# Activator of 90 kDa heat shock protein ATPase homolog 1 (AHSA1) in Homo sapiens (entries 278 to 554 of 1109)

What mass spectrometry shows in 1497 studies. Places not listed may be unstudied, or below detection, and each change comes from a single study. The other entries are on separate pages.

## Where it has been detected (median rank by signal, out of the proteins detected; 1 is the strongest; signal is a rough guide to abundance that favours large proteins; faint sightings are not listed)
H4 neuroglioma cells [#550 of 3500 (1 study)]
N/TERT keratinocytes [#640 of 4700 (1 study)]
Huh7 cells [#780 of 6900 (13 studies, middle half 570 to 1000)]
prostate cancer organoids [#790 of 7100 (1 study)]
SCC61 cells [#540 of 3300 (1 study)]
WM-266-4 cells [#470 of 2500 (1 study)]
Burkitt lymphoma tumor [#660 of 4900 (1 study)]
SNU-C5 cells (Homo sapiens with Escherichia coli) [#900 of 9100 (1 study)]
CCRF-CEM cells [#570 of 3600 (1 study)]
BE(2)-C cells [#700 of 5400 (2 studies, 630 to 770)]
gastric cancer cell lines [#820 of 7500 (1 study)]
SK-N-BE(2)-C cells [#650 of 4700 (1 study)]
AsPC-1 cells [#600 of 4000 (3 studies, 340 to 1200)]
astrocytes [#600 of 4000 (3 studies, 360 to 2500)]
H4 cells [#680 of 5100 (1 study)]
teratoma [#560 of 3400 (1 study)]
lung adenocarcinoma cells [#810 of 7100 (2 studies, 760 to 850)]
A549 cells (Homo sapiens with Simian adenovirus Y25 with Severe acute respiratory syndrome coronavirus 2) [#770 of 6400 (1 study)]
MEG-01 cells [#820 of 7300 (2 studies, 650 to 990)]
CHP-212 cells [#420 of 1900 (1 study)]
TT cells [#870 of 8100 (1 study)]
IMR-90 cells [#830 of 7500 (1 study)]
iPSC-derived dopaminergic neurons [#900 of 8800 (1 study)]
mature monocyte-derived dendritic cells [#600 of 3800 (1 study)]
SKM-1 cells [#750 of 6000 (1 study)]
Hs 578T cells [#730 of 5600 (2 studies, 390 to 1100)]
retinal pigment epithelium [#820 of 7100 (1 study)]
GAMG cells [#810 of 7000 (2 studies, 700 to 920)]
Calu-3 cells [#840 of 7400 (2 studies, 540 to 1100)]
SU-DIPGXIII cells [#500 of 2600 (1 study)]
KYSE-270 cells [#890 of 8300 (1 study)]
monocyte-derived mature dendritic cells [#610 of 3900 (1 study)]
iPSC-derived neural cells [#890 of 8300 (1 study)]
Huh7 cells (Homo sapiens with MERS coronavirus) [#810 of 6900 (1 study)]
intestinal epithelial cell monolayers [#730 of 5500 (1 study)]
ALL-SIL cells [#560 of 3300 (1 study)]
MDA-MB-468 cells [#730 of 5600 (5 studies, 560 to 940)]
neural stem cells [#900 of 8400 (2 studies, 760 to 1000)]
dentate gyrus [#690 of 4900 (1 study)]
stem cell-derived cardiomyocyte aggregates [#620 of 4000 (1 study)]
AML cells [#760 of 5800 (4 studies, 460 to 1900)]
HPB-ALL cells [#560 of 3200 (1 study)]
PNT1A cells [#720 of 5300 (1 study)]
MDA-MB-436 cells [#400 of 1600 (1 study)]
RPMI-8226 cells [#700 of 4900 (3 studies, 410 to 900)]
RMG-1 cells [#500 of 2500 (1 study)]
cortical organoids [#700 of 4800 (5 studies, 490 to 810)]
pancreatic cancer cells [#790 of 6300 (3 studies, 300 to 1300)]
Panc-1 cells [#750 of 5600 (8 studies, middle half 490 to 850)]
testis [#630 of 3900 (2 studies, 540 to 720)]
midbrain organoids [#670 of 4400 (2 studies, 630 to 710)]
Huh-7 Lunet cells [#530 of 2700 (1 study)]
hTERT RPE-1 cells [#860 of 7100 (3 studies, 760 to 880)]
HFFF-TERT fibroblasts (Homo sapiens with Human betaherpesvirus 5) [#860 of 7000 (2 studies, 600 to 1100)]
BeWo b30 cells [#650 of 4000 (1 study)]
BJ-5ta cells [#820 of 6400 (1 study)]
dermal lymphatic endothelial cells [#700 of 4600 (1 study)]
H9 embryonic stem cells [#700 of 4600 (1 study)]
HBEC3-KT cells [#710 of 4600 (1 study)]
neural progenitor cells [#840 of 6500 (4 studies, 580 to 960)]
MelJuSo cells [#740 of 5000 (2 studies, 690 to 790)]
brain endothelial cells [#960 of 8500 (1 study)]
MO3.13 cells [#470 of 2000 (3 studies, 440 to 1200)]
THP-1 cells [#700 of 4400 (20 studies, middle half 540 to 950)]
liver metastasis [#880 of 7000 (1 study)]
H441 cells [#920 of 7600 (3 studies, 700 to 1400)]
mature monocyte-derived dendritic cells (Homo sapiens with human herpesvirus 1) [#650 of 3800 (1 study)]
SNU-C5 cells [#950 of 8000 (1 study)]
iPSC-derived endothelial cells [#880 of 6700 (1 study)]
HCC827 cells [#720 of 4500 (2 studies, 470 to 970)]
keratinocytes [#680 of 4100 (6 studies, 560 to 980)]
22Rv1 cells [#760 of 5100 (9 studies, middle half 610 to 880)]
cholangiocytes [#930 of 7500 (1 study)]
podocytes [#560 of 2700 (2 studies, 240 to 880)]
HFF-1 cells [#740 of 4700 (4 studies, 640 to 1200)]
H1792 cells [#580 of 2900 (1 study)]
CD34+ hematopoietic stem/progenitor cells [#910 of 7000 (1 study)]
KGN cells [#700 of 4100 (3 studies, 71 to 700)]
ERα-CALUX cells [#750 of 4700 (1 study)]
Patu-T cells [#570 of 2800 (1 study)]
iPSC-derived myoblasts [#830 of 5700 (1 study)]
temporal cortex [#760 of 4800 (2 studies, 680 to 840)]
BT-20 cells [#850 of 6000 (2 studies, 510 to 1200)]
ovarian tumor [#940 of 7300 (3 studies, 340 to 1000)]
endothelial colony forming cells [#1000 of 8300 (1 study)]
induced neurons [#850 of 5900 (5 studies, 570 to 1200)]
stem cell-derived islets [#760 of 4700 (1 study)]
lung endothelial cells [#1000 of 8500 (1 study)]
THP-1 cells (Homo sapiens with Semliki Forest virus) [#780 of 4900 (1 study)]
RC-K8 cells [#980 of 7800 (1 study)]
HPAF-II cells [#580 of 2700 (3 studies, 200 to 800)]
2102Ep cells [#630 of 3200 (1 study)]
NT2 cells [#870 of 6100 (2 studies, 690 to 1100)]
MOLT-16 cells [#650 of 3400 (1 study)]
KMS-34 cells [#760 of 4700 (1 study)]
umbilical vein endothelial cells [#720 of 4100 (6 studies, 320 to 850)]
MKL-1 cells (Homo sapiens with Merkel cell polyomavirus) [#700 of 3900 (1 study)]
LOUCY cells [#680 of 3600 (1 study)]
cardiac fibroblasts [#640 of 3200 (2 studies, 460 to 820)]
Hs68 cells [#380 of 1200 (1 study)]
SU.86.86 cells [#1000 of 7900 (1 study)]
sensorimotor cortex [#640 of 3200 (1 study)]
VL-17A cells [#890 of 6100 (1 study)]
colon goblet cells [#940 of 6800 (1 study)]
HD-MB03 cells [#750 of 4300 (2 studies, 510 to 1000)]
dermal microvascular endothelial cells [#940 of 6700 (2 studies, 640 to 1200)]
DKFZ-BT40 cells [#860 of 5600 (1 study)]
HK-2 cells [#780 of 4600 (2 studies, 560 to 1000)]
C-33 A cells [#420 of 1400 (1 study)]
blood outgrowth endothelial cells [#1100 of 8300 (1 study)]
BT40 cells [#780 of 4600 (1 study)]
HK-2 cells (Homo sapiens with Severe acute respiratory syndrome coronavirus 2) [#760 of 4300 (1 study)]
pancreatic β-like cell spheroids [#560 of 2400 (1 study)]
adrenal gland [#970 of 6900 (2 studies, 920 to 1000)]
HFF-1 cells (Homo sapiens with Monkeypox virus) [#640 of 3000 (1 study)]
double-positive cells [#880 of 5800 (1 study)]
aortic endothelial cells [#910 of 6100 (2 studies, 810 to 1000)]
bronchoalveolar lavage fluid [#660 of 3200 (2 studies, 660 to 670)]
endometrium [#730 of 4000 (1 study)]
synovial fibroblasts [#740 of 4100 (2 studies, 100 to 1400)]
cervical squamous cell carcinoma cells [#930 of 6300 (1 study)]
liver endothelial cells [#1100 of 8400 (1 study)]
mesangial cells [#970 of 6800 (1 study)]
bone marrow mesenchymal stem cells [#740 of 4000 (3 studies, 640 to 1200)]
kidney endothelial cells [#1100 of 8500 (1 study)]
WPMY-1 cells [#650 of 3100 (1 study)]
iPSC-derived cortical neurons [#870 of 5500 (2 studies, 860 to 880)]
iPSC-derived astrocytes (Homo sapiens with JC polyomavirus) [#1000 of 7600 (1 study)]
HaCaT cells [#590 of 2500 (9 studies, middle half 550 to 780)]
HMEC-1 cells [#680 of 3300 (1 study)]
cardiac endothelial cells [#1100 of 8400 (1 study)]
pancreatic cancer cell lines [#700 of 3500 (1 study)]
H292 cells [#490 of 1700 (1 study)]
OE19 cells [#680 of 3200 (1 study)]
anterior lens capsule [#880 of 5500 (1 study)]
urothelial cells [#1000 of 7500 (1 study)]
skin organoid epidermis [#1000 of 7100 (1 study)]
iPSC-derived midbrain progenitor cells [#980 of 6700 (1 study)]
EBC-1 cells [#850 of 5000 (2 studies, 490 to 1200)]
Huh7 cells (Homo sapiens with Severe acute respiratory syndrome coronavirus 2) [#930 of 5900 (2 studies, 750 to 1100)]
entorhinal cortex [#840 of 4800 (1 study)]
OE33 cells [#820 of 4600 (2 studies, 730 to 910)]
bronchial epithelial cells [#820 of 4600 (2 studies, 700 to 940)]
ileum [#720 of 3500 (1 study)]
lentoid bodies [#1100 of 8700 (1 study)]
PEER cells [#710 of 3400 (1 study)]
neurons [#930 of 5800 (1 study)]
AML blasts [#940 of 5800 (2 studies, 690 to 1200)]
urothelial cells (Homo sapiens with BK polyomavirus) [#1100 of 7500 (1 study)]
colorectal adenoma [#900 of 5200 (2 studies, 750 to 1000)]
endothelial cells [#820 of 4300 (1 study)]
HSC-6 cells [#710 of 3200 (1 study)]
Huh7 xenograft tumor (Homo sapiens with Mus musculus) [#830 of 4400 (1 study)]
bronchial epithelial cells (Homo sapiens with Severe acute respiratory syndrome coronavirus 2) [#920 of 5400 (1 study)]
cerebral organoids [#920 of 5400 (9 studies, middle half 840 to 1200)]
HL-60 cells [#850 of 4600 (6 studies, 600 to 1600)]
LNCaP-abl cells [#550 of 1900 (1 study)]
embryonic stem cells [#1100 of 7100 (6 studies, 600 to 1700)]
bronchial epithelial cells (Homo sapiens with Severe acute respiratory syndrome-related coronavirus) [#930 of 5400 (1 study)]
kidney tubules [#900 of 5000 (1 study)]
prostate cancer cells [#1100 of 7100 (3 studies, 550 to 1100)]
HaCaT cells (Homo sapiens with Human alphaherpesvirus 1) [#970 of 5800 (1 study)]
glioblastoma cells [#900 of 5000 (6 studies, 140 to 1600)]
small airway [#650 of 2600 (1 study)]
HUVEC [#1000 of 6300 (6 studies, 670 to 1200)]
OKF6/TERT1 cells [#820 of 4100 (1 study)]
HFF-1 cells (Homo sapiens with Human betaherpesvirus 5) [#910 of 5100 (1 study)]
perirhinal cortex [#900 of 4900 (1 study)]
renal proximal tubular epithelial cells [#1100 of 7500 (1 study)]
thymus [#710 of 3100 (1 study)]
right ventricle myocardium [#660 of 2600 (1 study)]
limbal epithelial stem cells [#820 of 4100 (1 study)]
hTERT-BJ-5ta fibroblasts [#620 of 2300 (1 study)]
meibomian gland carcinoma cells [#790 of 3800 (1 study)]
pancreatic tumor [#1100 of 7600 (3 studies, 720 to 2100)]
HCT-15 cells [#1000 of 5900 (2 studies, 380 to 1600)]
ACH-3P cells [#660 of 2600 (1 study)]
osteoblasts [#1100 of 7100 (1 study)]
LNCaP AI cells [#1100 of 6700 (1 study)]
activated CD4+ T cells [#770 of 3400 (1 study)]
CD4+ T cells [#940 of 5200 (4 studies, 580 to 1700)]
A549 cells (Homo sapiens with Human adenovirus C serotype 5) [#980 of 5600 (1 study)]
NCI-H1650 cells [#760 of 3300 (1 study)]
liver sinusoidal endothelial cells [#1100 of 6800 (1 study)]
temporal lobe [#810 of 3800 (1 study)]
K029A cells [#1100 of 6600 (1 study)]
Caco-2 cells [#890 of 4500 (7 studies, 380 to 2100)]
oocytes [#580 of 1900 (1 study)]
acute myeloid leukemia cells [#870 of 4300 (1 study)]
BT12 cells [#640 of 2400 (1 study)]
HFE145 cells [#650 of 2400 (1 study)]
bone marrow reticulocytes [#560 of 1700 (1 study)]
BPH1 cells [#530 of 1600 (1 study)]
cerebral cortex [#990 of 5500 (5 studies, 580 to 1100)]
cancer cell lines [#1100 of 6900 (2 studies, 980 to 1200)]
SK-MEL-28 cells [#1100 of 7000 (2 studies, 720 to 1500)]
renal proximal tubular epithelial cells (Homo sapiens with BK polyomavirus) [#1200 of 7500 (1 study)]
A-498 cells [#980 of 5300 (2 studies, 810 to 1200)]
U251 cells [#990 of 5400 (3 studies, 330 to 1000)]
premotor cortex [#820 of 3700 (1 study)]
RPE1 cells [#740 of 3000 (5 studies, 220 to 1100)]
iPS cells [#780 of 3400 (5 studies, 500 to 990)]
HSB-2 cells [#780 of 3300 (1 study)]
high-grade glioma [#800 of 3500 (2 studies, 420 to 1200)]
ovarian carcinoma [#900 of 4400 (1 study)]
NCI-H929 cells [#1300 of 8500 (1 study)]
P12-ICHIKAWA cells [#780 of 3300 (1 study)]
middle temporal gyrus [#780 of 3200 (1 study)]
iPSC-derived cardiomyocytes [#1100 of 6000 (7 studies, 370 to 1800)]
dermal fibroblasts [#1000 of 5300 (10 studies, middle half 800 to 1400)]
CHLA-266 cells [#710 of 2700 (1 study)]
naive B cells [#780 of 3300 (2 studies, 700 to 870)]
lung microvascular endothelial cells [#930 of 4600 (1 study)]
HFFF-TERT fibroblasts [#1100 of 6900 (2 studies, 980 to 1300)]
medulla oblongata [#740 of 2900 (1 study)]
cardiac organoids [#1000 of 5200 (2 studies, 980 to 1000)]
esophageal epithelium [#690 of 2500 (1 study)]
coronary artery endothelial cells [#860 of 3900 (4 studies, 760 to 1100)]
breast tumor [#880 of 4100 (7 studies, 660 to 2200)]
monocyte-derived mature dendritic cells (Homo sapiens with Human alphaherpesvirus 1) [#860 of 3900 (1 study)]
olfactory neuroepithelial cells [#750 of 2900 (1 study)]
embryo [#480 of 1200 (1 study)]
honeycomb cyst airway [#830 of 3500 (1 study)]
C1R cells [#660 of 2200 (1 study)]
HFFF2 cells [#1100 of 6700 (1 study)]
aortic smooth muscle cells [#1000 of 5300 (1 study)]
92-1 cells [#760 of 2900 (1 study)]
hepatic progenitor cells [#820 of 3400 (1 study)]
1BR3-hTERT cells [#1200 of 7400 (1 study)]
peripheral blood leukemia cells [#1100 of 5600 (3 studies, 900 to 1300)]
THP-1 macrophages [#890 of 4000 (10 studies, middle half 760 to 950)]
Purkinje cells [#820 of 3400 (1 study)]
UPMM3 cells [#800 of 3200 (1 study)]
meninges [#700 of 2400 (1 study)]
RERF-LC-KJ cells [#810 of 3300 (1 study)]
microglia [#1200 of 7200 (1 study)]
gingival fibroblasts (Homo sapiens with Human alphaherpesvirus 1) [#1000 of 5200 (1 study)]
HFFF-TERT fibroblasts (Homo sapiens with Vaccinia virus) [#1200 of 6900 (2 studies, 940 to 1400)]
enteroids [#1100 of 6300 (1 study)]
ChiPS4 cells [#880 of 3900 (1 study)]
parietal cortex [#870 of 3700 (1 study)]
ARPE-19 cells [#1200 of 6600 (2 studies, 890 to 1400)]
Ewing sarcoma xenograft tumors (Homo sapiens with Mus musculus) [#1100 of 5600 (1 study)]
pancreatic duct-like organoids [#1000 of 5200 (2 studies, 870 to 1200)]
D283 Med cells [#1400 of 9600 (1 study)]
pluripotent stem cell-derived neurons [#920 of 4100 (1 study)]
CaOV3 cells [#1000 of 5000 (1 study)]
trophectoderm stem cells [#790 of 3000 (1 study)]
occipital cortex [#900 of 3800 (1 study)]
hippocampal graft (Homo sapiens with Mus musculus) [#1300 of 7600 (1 study)]
iPSC-derived retinal pigment epithelium [#1300 of 7600 (1 study)]
nasal epithelium ALI culture [#950 of 4300 (1 study)]
OMM2.5 cells [#840 of 3400 (1 study)]
peripheral blood mononuclear cells [#1100 of 5900 (5 studies, 660 to 1800)]
WI-38 cells [#730 of 2500 (1 study)]
monocyte-derived mature dendritic cells (Homo sapiens with Human alphaherpesvirus 2) [#910 of 3900 (1 study)]
blood [#850 of 3400 (1 study)]
SK-OV-3 cells [#970 of 4400 (4 studies, 870 to 1400)]
mesenchymal stem cells [#1000 of 4800 (4 studies, 240 to 1400)]
SUIT-2.028 cells [#610 of 1700 (1 study)]
oral squamous cell carcinoma [#990 of 4600 (1 study)]
substantia nigra [#1000 of 4800 (3 studies, 710 to 1200)]
melanoma [#1300 of 7300 (3 studies, 360 to 1500)]
olfactory mucosa [#850 of 3300 (1 study)]
iPSC-derived neuronal cells [#1300 of 7600 (1 study)]
dental pulp stem cells [#980 of 4400 (1 study)]
PLB-985 cells [#1100 of 5900 (1 study)]
hippocampus [#960 of 4100 (4 studies, 700 to 1500)]
mature monocyte-derived dendritic cells (Homo sapiens with human herpesvirus 2) [#920 of 3800 (1 study)]
organotypic epidermis [#1200 of 6700 (1 study)]
reticulocytes [#510 of 1200 (1 study)]
kidney tubular epithelial cells [#1400 of 9200 (1 study)]
NCI-H292 cells [#670 of 2000 (1 study)]
SF188 cells [#790 of 2800 (1 study)]
HGEK-16 gingival keratinocytes (Homo sapiens with Aggregatibacter aphrophilus) [#860 of 3300 (1 study)]
CD8+ T cells [#730 of 2400 (4 studies, 450 to 760)]
pancreatic neuroendocrine neoplasm [#1300 of 7000 (1 study)]